EAF3 Chromatin modification-related protein EAF3, Saccharomyces cerevisiae

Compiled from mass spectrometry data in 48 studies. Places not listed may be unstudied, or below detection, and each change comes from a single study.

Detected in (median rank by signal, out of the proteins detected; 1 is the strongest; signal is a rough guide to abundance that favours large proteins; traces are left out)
cultured cells	#2100 of 3800 (38 studies, middle half 1800 to 2300)

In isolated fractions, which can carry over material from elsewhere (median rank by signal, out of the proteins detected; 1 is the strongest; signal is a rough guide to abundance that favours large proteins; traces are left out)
cultured cells, chromatin	#540 of 4300 (2 studies, 470 to 600)
cultured cells, nucleus	#870 of 3400 (1 study)

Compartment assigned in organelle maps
nucleus	yeast cells

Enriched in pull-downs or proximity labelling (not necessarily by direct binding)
HA-PUB1 WT pull-down vs background control pull-down, in anti-HA pull-downs from Saccharomyces cerevisiae cell lysates: 3.2x (n=5)
HA-PUB1 mutant N pull-down vs background control pull-down, in anti-HA pull-downs from Saccharomyces cerevisiae cell lysates: 2x (n=5)
telomeric DNA bait vs control DNA bait pull-down, in pull-downs with DNA baits from soluble protein extracts of telomerase-negative (tlc1) Saccharomyces cerevisiae cells at senescence: 5.8x (n=4)
Sgo1-6His-3Flag pull-down vs untagged control, in affinity purifications of Sgo1-6His-3Flag from Saccharomyces cerevisiae cells arrested in benomyl vs affinity purifications from Saccharomyces cerevisiae cells arrested in benomyl: quantified only in wild-type Sgo1 (n=3)

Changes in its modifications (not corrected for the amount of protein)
S132 phosphorylation (Q12432): starvation vs exponential growth, in Saccharomyces cerevisiae BY4741 cells: 12x higher (n=2)
S159 phosphorylation (Q12432): 8 days of starvation vs exponential growth, both untreated, in Saccharomyces cerevisiae cells grown in SD medium: quantified only in day 8 untreated (n=3)
S172 and/or S176 phosphorylation (Q12432): 8 days of starvation vs exponential growth, both untreated, in Saccharomyces cerevisiae cells grown in SD medium: quantified only in day 8 untreated (n=3)
S176 phosphorylation (Q12432): nitrogen starvation vs exponential growth, wild type, in Saccharomyces cerevisiae wild-type cells grown in synthetic dextrose complete medium: 1.8x higher (n=6)
S203 phosphorylation (Q12432): starvation vs exponential growth, in Saccharomyces cerevisiae BY4741 cells: 3.8x higher (n=2)
S205 phosphorylation (Q12432): starvation vs exponential growth, in Saccharomyces cerevisiae BY4741 cells: 2.7x higher (n=2)